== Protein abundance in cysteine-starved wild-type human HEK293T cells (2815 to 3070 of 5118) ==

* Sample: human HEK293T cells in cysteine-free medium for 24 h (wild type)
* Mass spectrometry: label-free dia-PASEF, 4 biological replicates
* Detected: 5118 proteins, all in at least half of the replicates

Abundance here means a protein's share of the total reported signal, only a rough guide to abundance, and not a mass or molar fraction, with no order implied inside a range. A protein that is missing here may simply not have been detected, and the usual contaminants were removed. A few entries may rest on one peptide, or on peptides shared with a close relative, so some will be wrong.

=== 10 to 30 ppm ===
* AAR2
* ABLIM1
* ABRAXAS2
* ACSF2
* ACTR1B
* ADD3
* ADISSP
* ADO
* AFF4
* AKAP1
* AKAP9
* ALDH16A1
* ANAPC15
* ANAPC7
* ANKRD40
* APMAP
* APP
* APPL1
* ARFGAP3
* ARG2
* ARL6IP5
* ARMC1
* ARMC8
* ASPH
* ATAD3B
* ATF3
* ATG4B
* ATL3
* ATPAF1
* BAZ1B
* BCAT1
* BPGM
* BRD2
* BROX
* BTD
* C11orf54
* CAB39
* CASP7
* CBX8
* CCDC174
* CCNC
* CD46
* CDC123
* CDK11B
* CENPK
* CEP85
* CFAP298
* CHMP3
* CLPTM1
* CNP
* COMMD3
* COQ8A
* CPSF7
* CSNK1E
* CSNK2A2
* CST3
* CSTF1
* CUL2
* DCK
* DCP1A
* DCTN5
* DDX23
* DDX52
* DESI1
* DOCK7
* DPP3
* DPYSL5
* DSP
* DUSP3
* E2F4
* E2F5
* ECPAS
* EIF2B2
* EXOC7
* FAHD2A
* FAM177A1
* FANCD2
* FOXK1
* FUCA1
* FUCA2
* GATA2
* GATAD2A
* GATAD2B
* GCDH
* GLG1
* GLMN
* GLYR1
* GMPPB
* GNE
* GPX1
* GTF2E1
* GYS1
* HM13
* HMOX2
* HOXD13
* HPF1
* HSD17B4
* HSF1
* HSPA13
* IFT20
* IFT74
* IKZF5
* IMPDH1
* ISOC2
* KDM1A
* KDM3B
* KIAA0319L
* KIF2C
* KIRREL1
* LANCL2
* LARP4B
* LRBA
* LYPLA2
* MAPK3
* MED15
* MGME1
* MKKS
* MND1
* MRPL44
* MRPS17
* MRPS7
* MYEF2
* N4BP3
* NCK2
* NCOR1
* NDC80
* NDUFA3
* NDUFB7
* NDUFB8
* NDUFB9
* NIPSNAP1
* NIPSNAP3A
* NKAPD1
* NPLOC4
* NRBP1
* NSA2
* NSL1
* NTMT1
* NUDCD3
* NUDT10
* NUP188
* NXT1
* OGFOD1
* OGT
* ORC2
* PAG1
* PAK1
* PALS2
* PARD3
* PDCL
* PDE12
* PDLIM4
* PDXP
* PELO
* PHACTR4
* PHF2
* PHF3
* PI4KB
* PIGBOS1
* PITPNA
* PJA2
* PLEKHA5
* PLXNB2
* PMPCA
* POLD3
* POLR1F
* POP7
* PRKRA
* PSRC1
* PTER
* PTGFRN
* PTTG1/PTTG2
* PVR
* QDPR
* QNG1
* RAB35
* RAB3GAP1
* RAB8A
* RABGGTA
* RAI14
* RALA
* REPS1
* RMDN1
* RP9
* SART3
* SIAE
* SLC12A2
* SLC25A3
* SLC27A4
* SLC39A14
* SLX9
* SNCB
* SNX15
* SNX18
* SNX9
* SPECC1L
* SRP68
* SRP72
* STAMBP
* STAT1
* STK24
* STRN
* SVBP
* TAF8
* TAF9B
* TARS2
* TFIP11
* THOC2
* TIAL1
* TJAP1
* TJP2
* TK1
* TLE1
* TLE4
* TMED5
* TMOD1
* TNPO2
* TOM1L2
* TOMM70
* TOR1B
* TOR3A
* TPPP3
* TRIM24
* TRIM33
* TRMT1L
* TST
* TTC4
* UBLCP1
* UBR1
* UFL1
* UHRF1
* UROD
* USP1
* UTP18
* UTP3
* UTP4
* VAC14
* VAMP2
* VRK1
* WAPL
* WDHD1
* WDR26
* WDR33
* WDR74
* WDR83
* WIZ
* WRAP53
* XRCC1
* YME1L1
* ZC3HC1
* ZFAND1
* ZFPL1
* ZFYVE19
* ZNF512B
* ZNF646
* ZNF668